Proteome of human mid-gestation amniotic fluid from pregnancies with a female fetus [1-341 of 1709]

Amniotic fluid was collected by amniocentesis at 16–18 weeks of gestation from pregnancies carrying a female fetus, and cleared of cells by centrifugation. The fluid bathes the fetus and gathers proteins from maternal blood, fetal urine, lungs and skin, the fetal membranes and the decidua. Proteins were measured without labels by data-independent acquisition mass spectrometry.

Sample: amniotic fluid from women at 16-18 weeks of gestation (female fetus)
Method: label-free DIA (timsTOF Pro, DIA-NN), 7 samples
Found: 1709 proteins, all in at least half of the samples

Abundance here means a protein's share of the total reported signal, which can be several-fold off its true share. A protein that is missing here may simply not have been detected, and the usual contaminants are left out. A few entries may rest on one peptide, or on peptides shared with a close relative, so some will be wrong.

ALB – Albumin: 3.7%
IGFBP1 – Insulin-like growth factor-binding protein 1: 3.2%
FN1 – Fibronectin: 2.4%
TF – Serotransferrin: 2.4%
APOA1 – Apolipoprotein A-I: 2.2%
SERPINA1 – Alpha-1-antitrypsin: 2.1%
LUM – Lumican: 2%
GC – Vitamin D-binding protein: 1.6%
ORM1 – Alpha-1-acid glycoprotein 1: 1.6%
SERPINA3 – Alpha-1-antichymotrypsin: 1.6%
IGHG2 – Immunoglobulin heavy constant gamma 2: 1.5%
IGHG3 – Immunoglobulin heavy constant gamma 3: 1.2%
AHSG – Alpha-2-HS-glycoprotein: 1.2%
ORM2 – Alpha-1-acid glycoprotein 2: 1.2%
COL1A1 – Collagen alpha-1(I) chain: 1.1%
AZGP1 – Zinc-alpha-2-glycoprotein: 1.1%
C3 – Complement C3: 1.1%
AMBP – Protein AMBP: 1.1%
IGLC3 – Immunoglobulin lambda constant 3: 1.1%
AFP – Alpha-fetoprotein: 1%
SERPING1 – Plasma protease C1 inhibitor: 0.94%
PTGDS – Prostaglandin-H2 D-isomerase: 0.94%
SERPINC1 – Antithrombin-III: 0.88%
CP – Ceruloplasmin: 0.86%
GSN – Gelsolin: 0.81%
DLK1 – Protein delta homolog 1: 0.8%
HSPG2 – Basement membrane-specific heparan sulfate proteoglycan core protein: 0.76%
CST3 – Cystatin-C: 0.76%
IGHG1 – Immunoglobulin heavy constant gamma 1: 0.75%
RBP4 – Retinol-binding protein 4: 0.73%
DMBT1 – Scavenger receptor cysteine-rich domain-containing protein DMBT1: 0.71%
KNG1 – Kininogen-1: 0.69%
AFM – Afamin: 0.67%
ACTB – Actin, cytoplasmic 1: 0.65%
A1BG – Alpha-1B-glycoprotein: 0.64%
SERPINF1 – Pigment epithelium-derived factor: 0.63%
FGA – Fibrinogen alpha chain: 0.62%
COL6A1 – Collagen alpha-1(VI) chain: 0.6%
IGHA1 – Immunoglobulin heavy constant alpha 1: 0.59%
DCN – Decorin: 0.55%
COL3A1 – Collagen alpha-1(III) chain: 0.53%
COL1A2 – Collagen alpha-2(I) chain: 0.53%
PRL – Prolactin: 0.5%
VTN – Vitronectin: 0.49%
TGFBI – Transforming growth factor-beta-induced protein ig-h3: 0.49%
B2M – Beta-2-microglobulin: 0.49%
PCOLCE – Procollagen C-endopeptidase enhancer 1: 0.48%
SPARC – SPARC: 0.47%
APOD – Apolipoprotein D: 0.46%
IGHV3-7 – Immunoglobulin heavy variable 3-7: 0.46%
APOA4 – Apolipoprotein A-IV: 0.44%
FSTL1 – Follistatin-related protein 1: 0.44%
CLU – Clusterin: 0.41%
IGLL5 – Immunoglobulin lambda-like polypeptide 5: 0.4%
IGKV1-5 – Immunoglobulin kappa variable 1-5: 0.4%
IGHV3-74 – Immunoglobulin heavy variable 3-74: 0.39%
ANPEP – Aminopeptidase N: 0.39%
AGT – Angiotensinogen: 0.39%
HRG – Histidine-rich glycoprotein: 0.39%
ITIH4 – Inter-alpha-trypsin inhibitor heavy chain H4: 0.38%
HP – Haptoglobin: 0.36%
DAG1 – Dystroglycan 1: 0.36%
SERPINF2 – Alpha-2-antiplasmin: 0.35%
IGLV1-51 – Immunoglobulin lambda variable 1-51: 0.33%
EZR – Ezrin: 0.32%
APOH – Beta-2-glycoprotein 1: 0.32%
CFB – Complement factor B: 0.31%
CLEC20A – Putative C-type lectin domain family 20 member A: 0.31%
SERPINA7 – Thyroxine-binding globulin: 0.31%
C4B – Complement C4-B: 0.3%
HPX – Hemopexin: 0.3%
IGLL1 – Immunoglobulin lambda-like polypeptide 1: 0.3%
ITIH2 – Inter-alpha-trypsin inhibitor heavy chain H2: 0.3%
TTR – Transthyretin: 0.29%
CFD – Complement factor D: 0.29%
FBLN1 – Fibulin-1: 0.29%
GSTM4 – Glutathione S-transferase Mu 4: 0.27%
GM2A – Ganglioside GM2 activator: 0.26%
CD14 – Monocyte differentiation antigen CD14: 0.26%
HBA1 – Hemoglobin subunit alpha: 0.26%
COL5A1 – Collagen alpha-1(V) chain: 0.24%
IGHV5-51 – Immunoglobulin heavy variable 5-51: 0.24%
SERPINA6 – Corticosteroid-binding globulin: 0.24%
CD248 – Endosialin: 0.23%
ITIH1 – Inter-alpha-trypsin inhibitor heavy chain H1: 0.23%
LRG1 – Leucine-rich alpha-2-glycoprotein: 0.23%
PGLYRP2 – N-acetylmuramoyl-L-alanine amidase: 0.23%
CSTB – Cystatin-B: 0.22%
POSTN – Periostin: 0.22%
IGKC – Immunoglobulin kappa constant: 0.22%
PAEP – Glycodelin: 0.21%
FCGBP – IgGFc-binding protein: 0.21%
CST6 – Cystatin-M: 0.21%
IGKV2-28 – Immunoglobulin kappa variable 2-28: 0.21%
IGKV3D-11 – Immunoglobulin kappa variable 3D-11: 0.2%
IGFBP7 – Insulin-like growth factor-binding protein 7: 0.2%
PLG – Plasminogen: 0.2%
UBB – Polyubiquitin-B: 0.2%
COL15A1 – Collagen alpha-1(XV) chain: 0.2%
IGLV3-9 – Immunoglobulin lambda variable 3-9: 0.2%
SI – Sucrase-isomaltase, intestinal: 0.19%
THY1 – Thy-1 membrane glycoprotein: 0.19%
CDH1 – Cadherin-1: 0.19%
C2 – Complement C2: 0.19%
C9 – Complement component C9: 0.19%
AGRN – Agrin: 0.18%
IGLV1-47 – Immunoglobulin lambda variable 1-47: 0.18%
FGG – Fibrinogen gamma chain: 0.18%
IGKV3-7 – Probable non-functional immunoglobulin kappa variable 3-7: 0.18%
DPP4 – Dipeptidyl peptidase 4: 0.18%
HBB – Hemoglobin subunit beta: 0.18%
IGLV7-46 – Immunoglobulin lambda variable 7-46: 0.17%
PLTP – Phospholipid transfer protein: 0.17%
IGFBP4 – Insulin-like growth factor-binding protein 4: 0.17%
IGHG4 – Immunoglobulin heavy constant gamma 4: 0.17%
FGB – Fibrinogen beta chain: 0.16%
ACTG2 – Actin, gamma-enteric smooth muscle: 0.16%
FAM3C – Protein FAM3C: 0.16%
CD59 – CD59 glycoprotein: 0.16%
SOD1 – Superoxide dismutase [Cu-Zn]: 0.16%
COMP – Cartilage oligomeric matrix protein: 0.15%
IGFBP3 – Insulin-like growth factor-binding protein 3: 0.15%
QSOX1 – Sulfhydryl oxidase 1: 0.15%
LGALS3BP – Galectin-3-binding protein: 0.15%
CFHR2 – Complement factor H-related protein 2: 0.14%
PRG2 – Bone marrow proteoglycan: 0.14%
CDH11 – Cadherin-11: 0.14%
RNF123 – E3 ubiquitin-protein ligase RNF123: 0.14%
COL6A3 – Collagen alpha-3(VI) chain: 0.14%
IGLV2-14 – Immunoglobulin lambda variable 2-14: 0.14%
SERPIND1 – Heparin cofactor 2: 0.14%
IGKV3-20 – Immunoglobulin kappa variable 3-20: 0.14%
ECM1 – Extracellular matrix protein 1: 0.14%
MEP1A – Meprin A subunit alpha: 0.13%
PFN1 – Profilin-1: 0.13%
IGLV2-8 – Immunoglobulin lambda variable 2-8: 0.13%
LCP1 – Plastin-2: 0.13%
A2M – Alpha-2-macroglobulin: 0.13%
IGFBP2 – Insulin-like growth factor-binding protein 2: 0.13%
TTLL7 – Tubulin polyglutamylase TTLL7: 0.13%
SOD3 – Extracellular superoxide dismutase [Cu-Zn]: 0.13%
IGKV2D-24 – Probable non-functional immunoglobulin kappa variable 2D-24: 0.13%
CFH – Complement factor H: 0.13%
YWHAZ – 14-3-3 protein zeta/delta: 0.13%
FABP1 – Fatty acid-binding protein, liver: 0.13%
LMAN2 – Vesicular integral-membrane protein VIP36: 0.13%
ANXA2 – Annexin A2: 0.12%
MUC5B – Mucin-5B: 0.12%
ANXA1 – Annexin A1: 0.12%
IGHV4-28 – Immunoglobulin heavy variable 4-28: 0.12%
APOE – Apolipoprotein E: 0.11%
EFEMP1 – EGF-containing fibulin-like extracellular matrix protein 1: 0.11%
SHBG – Sex hormone-binding globulin: 0.11%
VASN – Vasorin: 0.11%
P0DOX2 – Immunoglobulin alpha-2 heavy chain: 0.11%
FTL – Ferritin light chain: 0.11%
FMOD – Fibromodulin: 0.11%
BST1 – ADP-ribosyl cyclase/cyclic ADP-ribose hydrolase 2: 0.11%
IGHV3-38 – Probable non-functional immunoglobulin heavy variable 3-38: 0.11%
IGKV4-1 – Immunoglobulin kappa variable 4-1: 0.11%
SERPINA4 – Kallistatin: 0.11%
IGSF1 – Immunoglobulin superfamily member 1: 0.11%
CPA1 – Carboxypeptidase A1: 0.11%
C1orf21 – Uncharacterized protein C1orf21: 0.1%
MUC13 – Mucin-13: 0.1%
LDHB – L-lactate dehydrogenase B chain: 0.1%
S100A9 – Protein S100-A9: 0.1%
APOB – Apolipoprotein B-100: 0.1%
LYZ – Lysozyme C: 0.099%
IGKV3D-15 – Immunoglobulin kappa variable 3D-15: 0.098%
SERPINE1 – Plasminogen activator inhibitor 1: 0.098%
GPX3 – Glutathione peroxidase 3: 0.095%
S100A8 – Protein S100-A8: 0.095%
THBS1 – Thrombospondin-1: 0.094%
MUC16 – Mucin-16: 0.092%
GAPDH – Glyceraldehyde-3-phosphate dehydrogenase: 0.092%
COL18A1 – Collagen alpha-1(XVIII) chain: 0.092%
NID2 – Nidogen-2: 0.092%
F2 – Prothrombin: 0.092%
VSIG4 – V-set and immunoglobulin domain-containing protein 4: 0.091%
YWHAE – 14-3-3 protein epsilon: 0.091%
APOA2 – Apolipoprotein A-II: 0.088%
COL12A1 – Collagen alpha-1(XII) chain: 0.088%
PRSS8 – Prostasin: 0.088%
LDHA – L-lactate dehydrogenase A chain: 0.085%
TIMP1 – Metalloproteinase inhibitor 1: 0.085%
VIM – Vimentin: 0.084%
IGKV1-17 – Immunoglobulin kappa variable 1-17: 0.084%
COL5A2 – Collagen alpha-2(V) chain: 0.083%
CPM – Carboxypeptidase M: 0.083%
C8G – Complement component C8 gamma chain: 0.082%
VCAM1 – Vascular cell adhesion protein 1: 0.082%
IGLV3-10 – Immunoglobulin lambda variable 3-10: 0.082%
PRDX6 – Peroxiredoxin-6: 0.081%
HBG2 – Hemoglobin subunit gamma-2: 0.081%
CLCA1 – Calcium-activated chloride channel regulator 1: 0.081%
BTD – Biotinidase: 0.081%
ELOA2 – Elongin-A2: 0.08%
GIPC1 – PDZ domain-containing protein GIPC1: 0.079%
LGALS3 – Galectin-3: 0.079%
FSTL3 – Follistatin-related protein 3: 0.078%
LAMP2 – Lysosome-associated membrane glycoprotein 2: 0.077%
PIGR – Polymeric immunoglobulin receptor: 0.077%
SPP1 – Osteopontin: 0.077%
NID1 – Nidogen-1: 0.077%
CDH15 – Cadherin-15: 0.077%
H4C1 – Histone H4: 0.076%
CALR – Calreticulin: 0.074%
IGLV1-40 – Immunoglobulin lambda variable 1-40: 0.074%
TNXB – Tenascin-X: 0.074%
NT5E – 5'-nucleotidase: 0.073%
SELENOP – Selenoprotein P: 0.073%
MSN – Moesin: 0.073%
ANGPTL2 – Angiopoietin-related protein 2: 0.071%
PNPLA8 – Calcium-independent phospholipase A2-gamma: 0.071%
NNT – NAD(P) transhydrogenase, mitochondrial: 0.07%
VCL – Vinculin: 0.069%
OLFML3 – Olfactomedin-like protein 3: 0.069%
ISLR – Immunoglobulin superfamily containing leucine-rich repeat protein: 0.069%
EXTL2 – Exostosin-like 2: 0.069%
HAPLN1 – Hyaluronan and proteoglycan link protein 1: 0.068%
CLIC3 – Chloride intracellular channel protein 3: 0.068%
PI16 – Peptidase inhibitor 16: 0.067%
HSPA6 – Heat shock 70 kDa protein 6: 0.066%
FETUB – Fetuin-B: 0.066%
ANXA4 – Annexin A4: 0.066%
GGT1 – Glutathione hydrolase 1 proenzyme: 0.065%
FLT1 – Vascular endothelial growth factor receptor 1: 0.065%
NUCB1 – Nucleobindin-1: 0.065%
B4GALT1 – Beta-1,4-galactosyltransferase 1: 0.064%
IGHV3-15 – Immunoglobulin heavy variable 3-15: 0.064%
IGHV4-61 – Immunoglobulin heavy variable 4-61: 0.064%
CSH1 – Chorionic somatomammotropin hormone 1: 0.064%
AXL – Tyrosine-protein kinase receptor UFO: 0.062%
CD44 – CD44 antigen: 0.062%
ACTN4 – Alpha-actinin-4: 0.062%
F12 – Coagulation factor XII: 0.062%
MAN1A1 – Mannosyl-oligosaccharide 1,2-alpha-mannosidase IA: 0.062%
CLEC3B – Tetranectin: 0.061%
MUC5AC – Mucin-5AC: 0.061%
COLEC12 – Collectin-12: 0.061%
LYVE1 – Lymphatic vessel endothelial hyaluronic acid receptor 1: 0.06%
CHI3L1 – Chitinase-3-like protein 1: 0.06%
ISM2 – Isthmin-2: 0.059%
SERPINB2 – Plasminogen activator inhibitor 2: 0.059%
NHERF1 – Na(+)/H(+) exchange regulatory cofactor NHE-RF1: 0.059%
SH3BGRL3 – SH3 domain-binding glutamic acid-rich-like protein 3: 0.059%
CEL – Bile salt-activated lipase: 0.058%
LOX – Protein-lysine 6-oxidase: 0.058%
PROS1 – Vitamin K-dependent protein S: 0.058%
HSPB1 – Heat shock protein beta-1: 0.057%
C8B – Complement component C8 beta chain: 0.057%
CA1 – Carbonic anhydrase 1: 0.057%
FBLN5 – Fibulin-5: 0.055%
MMP2 – 72 kDa type IV collagenase: 0.055%
EEF1A1 – Elongation factor 1-alpha 1: 0.055%
GSTP1 – Glutathione S-transferase P: 0.054%
CFI – Complement factor I: 0.054%
SERPINE2 – Glia-derived nexin: 0.054%
IGHV3-72 – Immunoglobulin heavy variable 3-72: 0.054%
HSPA5 – Endoplasmic reticulum chaperone BiP: 0.053%
ENO1 – Alpha-enolase: 0.053%
DSG2 – Desmoglein-2: 0.053%
GOLM1 – Golgi membrane protein 1: 0.052%
GNB1 – Guanine nucleotide-binding protein G(I)/G(S)/G(T) subunit beta-1: 0.052%
IGLV8-61 – Immunoglobulin lambda variable 8-61: 0.052%
EFNB1 – Ephrin-B1: 0.052%
H2AC11 – Histone H2A type 1: 0.051%
TPI1 – Triosephosphate isomerase: 0.051%
LAMC1 – Laminin subunit gamma-1: 0.051%
A2ML1 – Alpha-2-macroglobulin-like protein 1: 0.05%
C1R – Complement C1r subcomponent: 0.05%
C1RL – Complement C1r subcomponent-like protein: 0.049%
KRT18 – Keratin, type I cytoskeletal 18: 0.049%
TXN – Thioredoxin: 0.049%
IGFBP6 – Insulin-like growth factor-binding protein 6: 0.049%
OGN – Mimecan: 0.049%
ENPP2 – Autotaxin: 0.048%
ACE2 – Angiotensin-converting enzyme 2: 0.048%
ANXA13 – Annexin A13: 0.048%
CSPG4 – Chondroitin sulfate proteoglycan 4: 0.048%
TALDO1 – Transaldolase: 0.048%
C5 – Complement C5: 0.047%
SERPINA5 – Plasma serine protease inhibitor: 0.047%
IGKV1D-33 – Immunoglobulin kappa variable 1D-33: 0.046%
DSC2 – Desmocollin-2: 0.046%
AEBP1 – Adipocyte enhancer-binding protein 1: 0.046%
ALDOA – Fructose-bisphosphate aldolase A: 0.046%
FOLH1 – Glutamate carboxypeptidase 2: 0.045%
CTSZ – Cathepsin Z: 0.045%
PGK1 – Phosphoglycerate kinase 1: 0.045%
TUBB4B – Tubulin beta-4B chain: 0.045%
SPON1 – Spondin-1: 0.045%
PRKCSH – Glucosidase 2 subunit beta: 0.045%
PROCR – Endothelial protein C receptor: 0.045%
F11R – Junctional adhesion molecule A: 0.044%
KLKB1 – Plasma kallikrein: 0.044%
PEBP1 – Phosphatidylethanolamine-binding protein 1: 0.044%
LAMA2 – Laminin subunit alpha-2: 0.044%
NOTUM – Palmitoleoyl-protein carboxylesterase NOTUM: 0.044%
F10 – Coagulation factor X: 0.044%
P0DOX3 – Immunoglobulin delta heavy chain: 0.044%
LCN2 – Neutrophil gelatinase-associated lipocalin: 0.043%
MATN2 – Matrilin-2: 0.043%
XPNPEP2 – Xaa-Pro aminopeptidase 2: 0.043%
LGALS1 – Galectin-1: 0.043%
RAB1A – Ras-related protein Rab-1A: 0.043%
HSP90B1 – Endoplasmin: 0.043%
IGLV3-21 – Immunoglobulin lambda variable 3-21: 0.042%
MSLN – Mesothelin: 0.042%
SH3BGRL – Adapter SH3BGRL: 0.042%
ABI3BP – Target of Nesh-SH3: 0.042%
CFL1 – Cofilin-1: 0.041%
CAPN1 – Calpain-1 catalytic subunit: 0.041%
PLOD1 – Procollagen-lysine,2-oxoglutarate 5-dioxygenase 1: 0.041%
VCAN – Versican core protein: 0.04%
SDC1 – Syndecan-1: 0.04%
CARD9 – Caspase recruitment domain-containing protein 9: 0.04%
KRT8 – Keratin, type II cytoskeletal 8: 0.04%
LAMB1 – Laminin subunit beta-1: 0.04%
C1QC – Complement C1q subcomponent subunit C: 0.04%
SPINT1 – Kunitz-type protease inhibitor 1: 0.04%
SDCBP – Syntenin-1: 0.04%
RAC1 – Ras-related C3 botulinum toxin substrate 1: 0.039%
IGFALS – Insulin-like growth factor-binding protein complex acid labile subunit: 0.039%
CLSTN1 – Calsyntenin-1: 0.039%
ANTXR1 – Anthrax toxin receptor 1: 0.039%
EHD1 – EH domain-containing protein 1: 0.038%
IGKV3D-20 – Immunoglobulin kappa variable 3D-20: 0.038%
SFTPA2 – Pulmonary surfactant-associated protein A2: 0.038%
GDI2 – Rab GDP dissociation inhibitor beta: 0.038%
TPP1 – Tripeptidyl-peptidase 1: 0.038%
FBN1 – Fibrillin-1: 0.037%
NPC2 – NPC intracellular cholesterol transporter 2: 0.037%
YWHAG – 14-3-3 protein gamma: 0.037%
IFI16 – Gamma-interferon-inducible protein 16: 0.036%
MXRA8 – Matrix remodeling-associated protein 8: 0.036%
PON1 – Serum paraoxonase/arylesterase 1: 0.036%
MDH1 – Malate dehydrogenase, cytoplasmic: 0.036%
TNC – Tenascin: 0.036%
IL1R2 – Interleukin-1 receptor type 2: 0.035%

Maternal plasma proteins such as albumin, transferrin, alpha-1-antitrypsin and immunoglobulins are prominent, alongside the fetal proteins alpha-fetoprotein and delta-like homolog 1. Insulin-like growth factor-binding protein 1 and prolactin, both made in large amounts by the decidua, rank high, as does prostaglandin D synthase. Matrix proteins such as type I collagen, lumican and decorin likely come from the fetal membranes and fetal tissues.